# Homo sapiens H7C1Q1 (Cytosolic arginine sensor for mTORC1 subunit 1)

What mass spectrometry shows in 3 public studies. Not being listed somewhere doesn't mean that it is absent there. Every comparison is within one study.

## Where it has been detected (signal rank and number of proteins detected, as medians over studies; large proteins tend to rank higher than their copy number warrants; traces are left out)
cultured cancer cells  no. 5300 of 8300 (1 study)

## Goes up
human GSC456 glioblastoma stem cells | YRDC knockdown vs control knockdown, both in high threonine medium | 1.3-fold (n=4)
human Ff-I01 iPSCs differentiated into hepatocyte-like cells in 2D culture | day 4 of differentiation vs day 0 iPSCs | 2.2-fold (n=2)
human Ff-I01 iPSCs differentiated into hepatocyte-like cells in 2D culture | day 13 of differentiation vs day 0 iPSCs | 1.5-fold (n=3)